# Chfr (E3 ubiquitin-protein ligase CHFR) in Mus musculus

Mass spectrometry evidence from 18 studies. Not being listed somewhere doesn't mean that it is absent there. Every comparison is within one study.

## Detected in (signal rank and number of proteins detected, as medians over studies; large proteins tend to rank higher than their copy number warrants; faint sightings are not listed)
• E0771 cells: rank 3900 of 6000 (1 study)
• embryonic stem cells: rank 4900 of 7700 (2 studies, 4600 to 5300)
• IMG microglial cells: rank 4800 of 7300 (1 study)
• CD4+ T cells: rank 4800 of 7100 (1 study)
• B16-F10 cells: rank 5000 of 7400 (1 study)
• CD8+ T cells: rank 5200 of 7800 (2 studies, 5100 to 5300)
• blood progenitor cells: rank 5400 of 8300 (1 study)

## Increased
• wild-type C. rodentium-attached cells (6 dpi) vs uninfected — EpCAM+ colonic epithelial cells sorted from distal colon of C57BL/6 mice — 1.3× (n=3)
• TCR restimulation (4 h) vs unstimulated — cytotoxic CD8+ T cells (CTL) generated in culture from P14 TCR-transgenic mouse lymphocytes — 50× (n=3)
• Kdm5b knockout pool vs wild type, both with 50 mM ethanol for 24 h — immortalized adult-derived mouse microglial (IMG) cells — 1.6× (n=3)

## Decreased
• anti-IgM + anti-CD40 (40 h) vs naive — B cells purified from lymph nodes of adult C57BL/6 mice — 1.6× (n=3)
• 8 weeks vs 4 weeks of age — spleen of C57BL/6J mice — 1.5× (n=10)
• hypoxia vs normoxia, wild type — murine T cells — 1.7× (n=4)

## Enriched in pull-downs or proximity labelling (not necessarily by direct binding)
• HA-IKZF1 wild-type pull-down vs control cells pull-down — anti-HA pull-downs from mouse B3 pre-B cells — quantified only in IKZF1 wild type (n=3)

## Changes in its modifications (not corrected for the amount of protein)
• S214 phosphorylation (Q810L3): HBSS starvation (1 h) vs fed DMEM, in ULK1-re-expressing cells — ULK1/ULK2 double knockout mouse embryonic fibroblasts — 1.6× higher (n=5)
• S231 phosphorylation (Q810L3): 4OHT induction of cRAF-ErT2 (2 h) vs non-induced, both with DMSO — Erk1-knockout, Erk2-null mouse embryonic stem cells expressing analogue-sensitive Erk2 Q103A and inducible cRAF-ErT2 — 2× higher (n=3)